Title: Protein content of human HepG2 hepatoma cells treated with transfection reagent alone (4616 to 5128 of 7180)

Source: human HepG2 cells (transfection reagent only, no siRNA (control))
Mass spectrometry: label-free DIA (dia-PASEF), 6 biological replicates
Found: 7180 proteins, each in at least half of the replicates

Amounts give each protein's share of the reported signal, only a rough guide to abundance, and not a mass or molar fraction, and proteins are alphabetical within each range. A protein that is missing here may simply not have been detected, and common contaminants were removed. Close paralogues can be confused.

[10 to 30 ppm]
AARSD1
ABCA1
ABCC5
ABI2
ACSM2B
ACTR6
ACTR8
ACYP1
ADCY9
ADO
AFF4
AFG2B
AFTPH
AIG1
AKAP13
AKT1
AKT2
ALAD
ALG12
ALG13
ALKBH1
ANAPC16
ANAPC2
ANAPC4
ANK2
ANKRD46
ANKS1A
ANO10
AP1AR
APH1A
APOBEC3B
APPL1
ARHGAP35
ARL2BP
ARPIN
AS3MT
ASAP3
ATAD2B
ATE1
ATG101
ATP11A
ATP6V0A2
ATRX
AVEN
BAG5
BAK1
BEND3
BHMT
BOK
BRAT1
BRD1
BRD2
BRMS1L
BSDC1
BTN2A1
C19orf47
C2CD5
C2orf69
C5orf22
C5orf24
CACTIN
CACUL1
CAPN2
CASC3
CCDC117
CCDC85C
CCDC90B
CCNH
CCNT1
CCNT2
CCNYL1
CD7
CDKN2AIPNL
CDYL
CEP170
CERT1
CFAP298
CFB
CHP1
CHPF
CHST14
CHTF18
CHURC1
CIAO2A
CKS2
CLIP2
CLK2
CLK3
CLMN
CNEP1R1
CNOT7
CNOT9
COG8
COMTD1
COQ9
CREB3L2
CSNK1G3
CTDNEP1
CTH
CYP3A7
CYP4F11
CYP4F12
DAAM1
DCAF16
DCDC2
DEGS1
DERL2
DHDDS
DHTKD1
DNPH1
DNTTIP1
DOCK4
DOCK6
DPH2
DTNA
DUS2
EDEM2
EFNA1
EGLN1
EIF2AK3
EIF4G3
ELL2
ERAP2
ERBB3
ERCC6L
ESS2
ETFDH
EXD2
EYA3
FAM107B
FAM210B
FAM76B
FAM83H
FANCI
FASTKD3
FBLIM1
FBXL12
FBXO7
FKBP15
FRMD8
FRRS1
FST
FXYD2
FYTTD1
GALK2
GALNS
GAN
GDAP1
GEMIN8
GINS4
GIT2
GLTPD2
GNAI1
GNB1L
GNL3L
GOLGA7
GPALPP1
GPATCH1
GPATCH11
GPN1
GPN3
GPRC5C
GPX1
GPX2
GRK2
HAUS8
HERC4
HIGD1A
HIGD2A
HIRIP3
HMMR
HOOK1
HPF1
HSD3B7
HSF1
IFNGR1
IGDCC3
IKBKG
IMPA2
INCENP
INO80
INO80E
INPP5A
INSR
INTS10
INTS12
INTS6
IPO11
IREB2
ITSN1
JARID2
KANSL2
KAT2A
KAT5
KDM5C
KEAP1
KHNYN
KIF15
KIFAP3
KLHL14
L2HGDH
LANCL2
LDHB
LENG8
LGALS2
LOX
LPIN2
LRCH1
LRRC1
LRRC41
LRRC57
LTN1
LYRM1
LZTS2
MACO1
MAP3K7
MAPK14
MAPK9
MAZ
MCRIP2
MED13
MED15
MED16
MED26
MED8
MEMO1
MERTK
METTL13
METTL8
MFSD10
MGAT4A
MGAT4B
MGMT
MGRN1
MICU2
MID1IP1
MIOS
MLKL
MLXIPL
MOB2
MOSPD2
MPDZ
MPZ
MPZL2
MTF2
MTFMT
MTIF3
MTRR
MTUS1
MXRA8
MYD88
MYO5B
NAA20
NADSYN1
NCK1
NCOA3
NCOA6
NECTIN3
NEDD4
NES
NFATC2
NFRKB
NFYB
NGRN
NHSL1
NHSL3
NISCH
NME4
NPM2
NR2C2
NR3C1
NRBP1
NSL1
NSRP1
NT5C
NT5C3B
NTAN1
NUDT8
NXT1
ORC3
OSBPL10
OSBPL11
OSBPL2
OTUD4
OXCT1
OXNAD1
OXSM
PALM
PALM2AKAP2
PALS1
PAXIP1
PBX2
PCID2
PCIF1
PCSK9
PDE3B
PDE8A
PDK3
PDLIM2
PDZD11
PEX5
PFKP
PHF21A
PHLDA1
PHLDB2
PHLPP1
PI4KA
PIGG
PIGO
PIK3R4
PINX1
PIP4P1
PKN1
PLCB3
PLEKHA1
PLEKHA5
POGLUT2
POLA2
POLG2
PON3
POP7
PPIP5K2
PPM1F
PPP1R9A
PPP2R5E
PPP6R1
PRC1
PRKAB2
PRKCI
PRKRIP1
PRODH2
PROSER2
PRR11
PSMD10
PTGR3
PTPRG
PTPRS
PUM2
PYGO2
RAB17
RAB8B
RAD17
RAD51AP1
RALBP1
RALGAPA1
RAPGEF6
RBM15B
RBM45
RBMXL1
RBP5
RBPJ
RFX1
RHOC
RIOK2
RPE
RPP40
RPS6KA4
RPS6KB1
RPUSD2
RWDD4
RYBP
S100A1
SALL1
SAMD1
SAPCD2
SARAF
SBF1
SCLY
SDE2
SDHAF2
SDHC
SEMA4G
SEPHS2
SETX
SFT2D2
SGPP1
SH3GLB2
SH3KBP1
SH3PXD2B
SHB
SHC1
SIK3
SIRT7
SKI
SKP2
SLC12A6
SLC23A2
SLC2A8
SLC30A9
SLC33A1
SLC43A1
SLC4A7
SLMAP
SMARCA2
SMARCAL1
SMG6
SMG7
SNF8
SNUPN
SOX12
SPTA1
SPTY2D1
SRCAP
SRPK2
SS18L1
STRN4
STX16
STX17
STX6
SUPT7L
TAB1
TAF8
TANK
TAOK2
TAPBPL
TASP1
TBC1D22A
TBC1D24
TBC1D9B
TBL1X
TBX3
TCF20
TDP2
TEFM
TELO2
TESC
TEX2
THAP11
TIMELESS
TJAP1
TLE3
TLK1
TMCC1
TMEM161A
TMEM223
TMEM35B
TNIP1
TNRC6A
TNRC6B
TOM1L1
TOMM40L
TOP3B
TRAF2
TRAPPC1
TRIM26
TRIQK
TRMU
TRPV2
TSC22D2
TSEN54
TSR3
TTC19
TTL
TUBGCP3
TUT7
TYMP
UACA
UBAP1
UBE2G1
UBE2L6
UBE2S
UBR3
UBXN8
UGT2B10
UNC50
UPF3B
USP16
USP28
USP34
USP4
USP47
USP48
USP6NL
UVRAG
VAMP7
VCPIP1
VPS11
VPS51
VWA1
WDFY2
WDR37
WDR41
WDR45B
WDR81
WDR91
WIPI2
WNK2
WWOX
WWP1
YIF1B
ZBED1
ZC3H7B
ZC3H8
ZCCHC2
ZCCHC7
ZDHHC17
ZDHHC5
ZKSCAN1
ZMIZ1
ZMYM2
ZMYM4
ZNF189
ZNF219
ZNF280C
ZNF281
ZNF362
ZNF384
ZNF451
ZNF770
ZNG1B
ZNHIT6
ZRANB3
ZWINT